**nkb-3, Probable sodium/potassium-transporting ATPase subunit beta-3 in Caenorhabditis elegans**

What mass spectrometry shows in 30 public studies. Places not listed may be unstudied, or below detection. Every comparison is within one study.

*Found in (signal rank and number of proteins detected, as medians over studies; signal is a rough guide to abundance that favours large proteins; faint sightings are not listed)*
- whole body | #490 of 5100 (7 studies, 370 to 520)
- intestine | #330 of 2100 (1 study)
- L4 larva | #510 of 3800 (2 studies, 500 to 530)
- larva | #500 of 3300 (1 study)
- whole organism | #560 of 4100 (6 studies, 340 to 1500)
- whole animal | #590 of 4300 (5 studies, 260 to 1400)
- young adult | #580 of 3000 (4 studies, 450 to 600)
- gravid adult | #660 of 3400 (1 study)
- dauer larva | #670 of 3100 (1 study)
- adult worm | #590 of 2100 (1 study)
- gonad | #1400 of 2500 (1 study)

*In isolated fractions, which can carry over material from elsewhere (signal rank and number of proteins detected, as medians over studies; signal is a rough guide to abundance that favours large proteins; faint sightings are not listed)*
- L4 larva, mitochondria | #210 of 5900 (1 study)
- whole animal, polysomes | #320 of 2900 (1 study)
- whole-animal lysate, insoluble fraction | #390 of 2700 (1 study)
- whole animal, insoluble fraction | #620 of 3900 (1 study)
- whole-animal lysate, soluble fraction | #860 of 4000 (1 study)

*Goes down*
- insoluble protein aggregates from Caenorhabditis elegans | day 6 vs day 0, wild type | 1.7× (n=3)
- whole adult C. elegans worms | daf-2(e1370) vs wild type, both at day 15 of adulthood | 1.6× (n=4)

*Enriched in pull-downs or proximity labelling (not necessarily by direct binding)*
- antiserum co-immunoprecipitations from lysate of mixed-stage Caenorhabditis elegans worms | Sip1 pull-down vs pre-immune serum control, at 20 °C | 2.4× (n=3)
- streptavidin pull-downs from whole-worm lysates of Caenorhabditis elegans | SUTU-7::TurboID pull-down vs rab-3 promoter TurboID control pull-down | 7.5× (n=3)

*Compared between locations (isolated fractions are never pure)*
- Caenorhabditis elegans | gonad vs intestine, single-worm tissue | 18× lower (n=6)
- Caenorhabditis elegans | gonad vs intestine, tissue pooled from five worms | 30× lower (n=4)
- Caenorhabditis elegans | gonad vs intestine | 33× lower (n=3)